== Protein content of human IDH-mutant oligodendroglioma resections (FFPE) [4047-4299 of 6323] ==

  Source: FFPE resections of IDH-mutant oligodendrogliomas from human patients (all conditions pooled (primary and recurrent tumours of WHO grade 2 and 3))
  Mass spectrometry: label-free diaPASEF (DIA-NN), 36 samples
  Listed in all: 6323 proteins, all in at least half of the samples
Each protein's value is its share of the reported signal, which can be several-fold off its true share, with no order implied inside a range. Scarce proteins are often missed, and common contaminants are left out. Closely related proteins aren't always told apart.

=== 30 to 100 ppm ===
  ATP-binding cassette sub-family B member 10, mitochondrial (ABCB10)
  Golgi resident protein GCP60 (ACBD3)
  Acyl-CoA-binding domain-containing protein 6 (ACBD6)
  Acireductone dioxygenase (ADI1)
  ATPase family gene 2 protein homolog A (AFG2A)
  Arf-GAP with GTPase, ANK repeat and PH domain-containing protein 1 (AGAP1)
  Arf-GAP with GTPase, ANK repeat and PH domain-containing protein 2 (AGAP2)
  Allograft inflammatory factor 1-like (AIF1L)
  Dolichyl-phosphate beta-glucosyltransferase (ALG5)
  Amyloid-beta A4 precursor protein-binding family A member 2 (APBA2)
  Adenomatous polyposis coli protein (APC)
  Amyloid beta precursor like protein 2 (APLP2)
  RNA helicase aquarius (AQR)
  Rho GTPase-activating protein 32 (ARHGAP32)
  Armadillo repeat-containing protein 6 (ARMC6)
  Actin-related protein 2/3 complex subunit 1B (ARPC1B)
  Ankyrin repeat and SOCS box protein 3 (ASB3)
  Autophagy-related protein 2 homolog A (ATG2A)
  Beta-1,4-glucuronyltransferase 1 (B4GAT1)
  BLOC-1-related complex subunit 5 (BORCS5)
  Lys-63-specific deubiquitinase BRCC36 (BRCC3)
  BMP/retinoic acid-inducible neural-specific protein 2 (BRINP2)
  Serine/threonine-protein kinase BRSK1 (BRSK1)
  UPF0449 protein C19orf25 (C19orf25)
  Complement component C8 alpha chain (C8A)
  Voltage-dependent calcium channel gamma-2 subunit (CACNG2)
  Calpastatin (CAST)
  Core-binding factor subunit beta (CBFB)
  Chromobox protein homolog 1 (CBX1)
  Cyclin-Y (CCNY)
  T-cell surface glycoprotein CD1c (CD1C)
  Leukocyte surface antigen CD47 (CD47)
  Cadherin-20 (CDH20)
  Cyclin-dependent kinase 2 (CDK2)
  Cyclin-dependent kinase 9 (CDK9)
  Cyclin-dependent kinase inhibitor 1B (CDKN1B)
  Centrosomal protein of 170 kDa protein B (CEP170B)
  Chromodomain-helicase-DNA-binding protein 2 (CHD2)
  Metal transporter CNNM3 (CNNM3)
  CCR4-NOT transcription complex subunit 7 (CNOT7)
  Conserved oligomeric Golgi complex subunit 2 (COG2)
  Conserved oligomeric Golgi complex subunit 4 (COG4)
  Conserved oligomeric Golgi complex subunit 8 (COG8)
  Coilin (COIL)
  COMM domain-containing protein 4 (COMMD4)
  Ubiquinone biosynthesis O-methyltransferase, mitochondrial (COQ3)
  Quinone oxidoreductase-like protein 1 (CRYZL1)
  Cold shock domain-containing protein C2 (CSDC2)
  Lysosomal protective protein (CTSA)
  Homeobox protein cut-like 1 (CUX1)
  Spliceosome-associated protein CWC15 homolog (CWC15)
  Lariat debranching enzyme (DBR1)
  DDB1- and CUL4-associated factor 8 (DCAF8)
  Netrin receptor DCC (DCC)
  DENN domain-containing protein 11 (DENND11)
  DIS3-like exonuclease 2 (DIS3L2)
  Dynein axonemal assembly factor 9 (DNAAF9)
  DnaJ homolog subfamily C member 5 (DNAJC5)
  Dedicator of cytokinesis protein 9 (DOCK9)
  Dysferlin (DYSF)
  Elongator complex protein 5 (ELP5)
  Ectopic P granules protein 5 homolog (EPG5)
  Bifunctional epoxide hydrolase 2 (EPHX2)
  Erlin-1 (ERLIN1)
  Exosome complex component RRP4 (EXOSC2)
  Coagulation factor IX (F9)
  Protein FAM171A2 (FAM171A2)
  Protein FAM171B (FAM171B)
  Protein FAM91A1 (FAM91A1)
  F-box only protein 22 (FBXO22)
  High affinity immunoglobulin gamma Fc receptor I (FCGR1A)
  FYVE, RhoGEF and PH domain-containing protein 4 (FGD4)
  Formin-2 (FMN2)
  FERM domain-containing protein 5 (FRMD5)
  Frataxin, mitochondrial (FXN)
  GRB2-associated-binding protein 1 (GAB1)
  Gamma-aminobutyric acid receptor subunit alpha-3 (GABRA3)
  Glutamate decarboxylase 1 (GAD1)
  Cyclin-G-associated kinase (GAK)
  Polypeptide N-acetylgalactosaminyltransferase 2 (GALNT2)
  Glutamate--cysteine ligase regulatory subunit (GCLM)
  Glucose-fructose oxidoreductase domain-containing protein 1 (GFOD1)
  Geranylgeranyl pyrophosphate synthase (GGPS1)
  Glycosyltransferase 8 domain-containing protein 1 (GLT8D1)
  Golgin subfamily B member 1 (GOLGB1)
  Golgi-associated PDZ and coiled-coil motif-containing protein (GOPC)
  GRAM domain-containing protein 4 (GRAMD4)
  Histone H1.4 (H1-4)
  Histone acetyltransferase type B catalytic subunit (HAT1)
  Holocytochrome c-type synthase (HCCS)
  Histone deacetylase 5 (HDAC5)
  5'-deoxynucleotidase HDDC2 (HDDC2)
  HEAT repeat-containing protein 5B (HEATR5B)
  Protein Hikeshi (HIKESHI)
  Adenosine 5'-monophosphoramidase HINT3 (HINT3)
  HLA class I histocompatibility antigen, C alpha chain (HLA-C)
  Porphobilinogen deaminase (HMBS)
  Intercellular adhesion molecule 1 (ICAM1)
  Iduronate 2-sulfatase (IDS)
  Immunoglobulin heavy constant delta (IGHD)
  Insulin receptor (INSR)
  Insulin receptor substrate 2 (IRS2)
  Pre-mRNA-splicing factor ISY1 homolog (ISY1)
  Protein jagunal homolog 1 (JAGN1)
  Junctophilin-1 (JPH1)
  KN motif and ankyrin repeat domain-containing protein 1 (KANK1)
  Kazrin (KAZN)
  BTB/POZ domain-containing protein KCTD16 (KCTD16)
  Lysine-specific demethylase 2A (KDM2A)
  Uncharacterized protein KIAA0930 (KIAA0930)
  Putative monooxygenase p33MONOX (KIAA1191)
  Kinesin-like protein KIF21B (KIF21B)
  Histone-lysine N-methyltransferase 2A (KMT2A)
  Lipopolysaccharide-binding protein (LBP)
  Neutrophil gelatinase-associated lipocalin (LCN2)
  Leucine-rich repeat LGI family member 3 (LGI3)
  LIM domain kinase 1 (LIMK1)
  G-protein coupled receptor-associated protein LMBRD2 (LMBRD2)
  Lipase maturation factor 2 (LMF2)
  Low-density lipoprotein receptor-related protein 1B (LRP1B)
  Leucine-rich repeat transmembrane neuronal protein 2 (LRRTM2)
  Tyrosine-protein kinase Lyn (LYN)
  LYR motif-containing protein 4 (LYRM4)
  LYR motif-containing protein 9 (LYRM9)
  Ensconsin (MAP7)
  Mitogen-activated protein kinase 4 (MAPK4)
  MAU2 chromatid cohesion factor homolog (MAU2)
  Mediator of RNA polymerase II transcription subunit 14 (MED14)
  Methionine aminopeptidase 1D, mitochondrial (METAP1D)
  Melanoma inhibitory activity protein 2 (MIA2)
  Target of rapamycin complex subunit LST8 (MLST8)
  rRNA methyltransferase 3, mitochondrial (MRM3)
  Large ribosomal subunit protein uL1m (MRPL1)
  Large ribosomal subunit protein uL18m (MRPL18)
  Large ribosomal subunit protein mL65 (MRPS30)
  DNA mismatch repair protein Msh6 (MSH6)
  Mitochondrial peptide methionine sulfoxide reductase (MSRA)
  Myotubularin-related protein 10 (MTMR10)
  Myotubularin-related protein 12 (MTMR12)
  Phosphatidylinositol-3-phosphate phosphatase MTMR7 (MTMR7)
  N-alpha-acetyltransferase 25, NatB auxiliary subunit (NAA25)
  NAC-alpha domain-containing protein 1 (NACAD)
  NADH dehydrogenase [ubiquinone] 1 alpha subcomplex subunit 11 (NDUFA11)
  Protein arginine methyltransferase NDUFAF7, mitochondrial (NDUFAF7)
  NADH dehydrogenase [ubiquinone] iron-sulfur protein 6, mitochondrial (NDUFS6)
  Negative elongation factor A (NELFA)
  Ribosome quality control complex subunit NEMF (NEMF)
  Ninjurin-2 (NINJ2)
  28S rRNA (cytosine(4447)-C(5))-methyltransferase (NOP2)
  Nitric oxide synthase 1 (NOS1)
  Ribosyldihydronicotinamide dehydrogenase [quinone] (NQO2)
  Nucleoside diphosphate-linked moiety X motif 6 (NUDT6)
  ADP-ribose pyrophosphatase, mitochondrial (NUDT9)
  Nucleoporin p58/p45 (NUP58)
  Nuclear pore complex protein Nup88 (NUP88)
  Inositol polyphosphate 5-phosphatase OCRL (OCRL)
  Noelin (OLFM1)
  Oligodendrocyte transcription factor 2 (OLIG2)
  Origin recognition complex subunit 5 (ORC5)
  Protein mono-ADP-ribosyltransferase PARP4 (PARP4)
  mRNA (2'-O-methyladenosine-N(6)-)-methyltransferase (PCIF1)
  Peroxisomal membrane protein PEX16 (PEX16)
  Phosphorylase b kinase gamma catalytic chain, liver/testis isoform (PHKG2)
  Phosphatidylinositol 4-kinase beta (PI4KB)
  1-phosphatidylinositol 4,5-bisphosphate phosphodiesterase delta-4 (PLCD4)
  Inactive phospholipase C-like protein 1 (PLCL1)
  Pleckstrin homology domain-containing family A member 6 (PLEKHA6)
  Multifunctional procollagen lysine hydroxylase and glycosyltransferase LH3 (PLOD3)
  Phospholipid scramblase 3 (PLSCR3)
  Mismatch repair endonuclease PMS2 (PMS2)
  Podocalyxin (PODXL)
  Pogo transposable element with ZNF domain (POGZ)
  DNA-directed RNA polymerases I and III subunit RPAC1 (POLR1C)
  Periphilin-1 (PPHLN1)
  Peptidyl-prolyl cis-trans isomerase G (PPIG)
  Protein phosphatase 1 regulatory subunit 12B (PPP1R12B)
  Serine/threonine-protein phosphatase 2B catalytic subunit gamma isoform (PPP3CC)
  Serine/threonine-protein phosphatase 6 regulatory subunit 2 (PPP6R2)
  5'-AMP-activated protein kinase subunit beta-2 (PRKAB2)
  Protein kinase C iota type (PRKCI)
  cGMP-dependent protein kinase 1 (PRKG1)
  Protein arginine N-methyltransferase 3 (PRMT3)
  Peptidyl-tRNA hydrolase (PTRH1)
  Pseudouridylate synthase 1 homolog (PUS1)
  Transcriptional regulator QRICH1 (QRICH1)
  Sulfhydryl oxidase 2 (QSOX2)
  All-trans-retinol 13,14-reductase (RETSAT)
  Regulator of microtubule dynamics protein 1 (RMDN1)
  Rho-related GTP-binding protein RhoN (RND2)
  Rho-associated protein kinase 1 (ROCK1)
  Ribosomal protein S6 kinase alpha-4 (RPS6KA4)
  Protein SCO2 homolog, mitochondrial (SCO2)
  Septin-14 (SEPTIN14)
  Epsilon-sarcoglycan (SGCE)
  SH3-containing GRB2-like protein 3-interacting protein 1 (SGIP1)
  Leucine-rich repeat protein SHOC-2 (SHOC2)
  Sigma non-opioid intracellular receptor 1 (SIGMAR1)
  Solute carrier family 12 member 4 (SLC12A4)
  Cystine/glutamate transporter (SLC7A11)
  Guanine nucleotide exchange protein SMCR8 (SMCR8)
  Nonsense-mediated mRNA decay factor SMG9 (SMG9)
  Sphingomyelin phosphodiesterase 4 (SMPD4)
  Small nuclear ribonucleoprotein F (SNRPF)
  Sorting nexin-8 (SNX8)
  Cytospin-A (SPECC1L)
  Sprouty-related, EVH1 domain-containing protein 1 (SPRED1)
  Steroid receptor RNA activator 1 (SRA1)
  Signal transducer and activator of transcription 2 (STAT2)
  Syntaxin-18 (STX18)
  Synaptic vesicle glycoprotein 2B (SV2B)
  Switch-associated protein 70 (SWAP70)
  Synaptojanin-2-binding protein (SYNJ2BP)
  Synaptotagmin-7 (SYT7)
  Transforming acidic coiled-coil-containing protein 1 (TACC1)
  Phosphatidate cytidylyltransferase, mitochondrial (TAMM41)
  Serine/threonine-protein kinase TAO2 (TAOK2)
  TBC1 domain family member 4 (TBC1D4)
  Transducin beta-like protein 3 (TBL3)
  tRNA (guanine(6)-N(2))-methyltransferase THUMP3 (THUMPD3)
  Mitochondrial import inner membrane translocase subunit Tim23 (TIMM23)
  Transmembrane 9 superfamily member 4 (TM9SF4)
  Bax inhibitor 1 (TMBIM6)
  Transmembrane protein 163 (TMEM163)
  Transmembrane protein 214 (TMEM214)
  TOX high mobility group box family member 4 (TOX4)
  Thiopurine S-methyltransferase (TPMT)
  Tumor protein p63-regulated gene 1-like protein (TPRG1L)
  tRNA (guanine(37)-N(1))-methyltransferase (TRMT5)
  Hamartin (TSC1)
  Protein tweety homolog 1 (TTYH1)
  Tubulin beta-1 chain (TUBB1)
  Thioredoxin, mitochondrial (TXN2)
  Thioredoxin-interacting protein (TXNIP)
  Ubiquitin conjugation factor E4 B (UBE4B)
  Ubiquitin-like protein 3 (UBL3)
  E3 ubiquitin-protein ligase UBR3 (UBR3)
  Vesicle transport protein USE1 (USE1)
  U3 small nucleolar RNA-associated protein 15 homolog (UTP15)
  Vacuolar protein sorting-associated protein 37C (VPS37C)
  Vacuolar protein sorting-associated protein 41 homolog (VPS41)
  Vacuolar protein sorting-associated protein 4B (VPS4B)
  Syndetin (VPS50)
  Actin-binding protein WASF2 (WASF2)
  WASH complex subunit 2A (WASHC2A)
  pre-mRNA 3' end processing protein WDR33 (WDR33)
  WD repeat-containing protein 41 (WDR41)
  WD repeat-containing protein 43 (WDR43)
  Xaa-Pro aminopeptidase 3 (XPNPEP3)
  Y-box-binding protein 3 (YBX3)
  YTH domain-containing family protein 2 (YTHDF2)
  Zinc finger protein 24 (ZNF24)
  Zinc-regulated GTPase metalloprotein activator 1B (ZNG1B/ZNG1A)
  Zinc finger SWIM domain-containing protein 8 (ZSWIM8)